# Rattus norvegicus Man1a2, alpha-1,2-Mannosidase

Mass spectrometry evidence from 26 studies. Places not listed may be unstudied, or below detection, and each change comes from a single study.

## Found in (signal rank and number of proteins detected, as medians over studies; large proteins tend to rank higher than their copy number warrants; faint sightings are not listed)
- spinal cord	no. 1800 of 6900 (2 studies, 750 to 2900)
- prostate	no. 1400 of 3900 (1 study)
- atrial cardiomyocytes	no. 1700 of 4400 (1 study)
- neurointermediate lobe of pituitary	no. 2600 of 7400 (2 studies, 1800 to 3300)
- liver	no. 2000 of 4300 (4 studies, 1300 to 2800)
- submandibular gland	no. 2200 of 4700 (1 study)
- R28 cells	no. 2400 of 4200 (1 study)
- glomerulus	no. 3000 of 6200 (1 study)
- kidney	no. 3300 of 7600 (2 studies, 2500 to 4100)
- primitive heart tube	no. 3300 of 7100 (1 study)
- heart primordium	no. 3300 of 7200 (1 study)
- Sertoli cells	no. 2800 of 4400 (1 study)
- frontal cortex	no. 3300 of 5800 (2 studies, 2500 to 4000)
- cultured neuronal cells	no. 3600 of 6300 (1 study)
- kidney tubules	no. 3500 of 5900 (1 study)
- INS-1 cells	no. 3200 of 4600 (1 study)
- bone marrow mesenchymal stromal cells	no. 4300 of 7300 (1 study)
- INS-1E cells	no. 5500 of 10000 (1 study)
- heart	no. 4600 of 6700 (1 study)

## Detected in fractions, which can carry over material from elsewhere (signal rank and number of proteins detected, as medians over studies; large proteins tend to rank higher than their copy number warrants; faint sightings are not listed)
- L6 myoblasts, membranes	no. 460 of 6200 (1 study)
- liver, microsomes	no. 1400 of 5400 (1 study)

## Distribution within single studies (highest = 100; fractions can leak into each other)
- fractions of INS-1E cells: membranes 100, nucleus 41, whole 40, cytoplasm 7

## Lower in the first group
- 3 days of differentiation vs undifferentiated myoblasts — membrane-enriched fraction of rat L6 myoblast cell line differentiated into myotubes — 2.2-fold (n=3)
- 7-day myotubes vs undifferentiated myoblasts — membrane-enriched fraction of rat L6 myoblast cell line differentiated into myotubes — 3.5-fold (n=3)
- iE-DAP (24 h) vs untreated — rat alveolar macrophage NR8383 cells — 1.6-fold (n=4)

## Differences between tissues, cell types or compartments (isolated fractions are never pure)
- cytoplasm vs total lysate — Rattus norvegicus INS-1E cells — 8-fold lower (n=3)
- membrane fraction vs total lysate — Rattus norvegicus INS-1E cells — 2-fold higher (n=3)